CL 18:1_18:2_18:2_22:6

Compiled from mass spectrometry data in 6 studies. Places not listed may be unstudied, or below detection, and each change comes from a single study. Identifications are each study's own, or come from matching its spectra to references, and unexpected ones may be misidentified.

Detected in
brown adipose tissue (Mus musculus); 1 study
kidney (Mus musculus); 1 study
skeletal muscle (Mus musculus); 1 study
lung airways (Mus musculus); 1 study
heart (Mus musculus); 1 study
liver (Mus musculus); 1 study

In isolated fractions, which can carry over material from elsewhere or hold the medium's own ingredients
heart, mitochondria (Mus musculus); 1 study
skeletal muscle, mitochondria (Mus musculus); 1 study

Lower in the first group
R92W-TnT mutant vs control [hearts of mice]: 1.7x (n=8)
Fads2 knockout vs wild type [skeletal muscle of 8-10 week old male C57BL/6J mice]: 1.8x (n=3)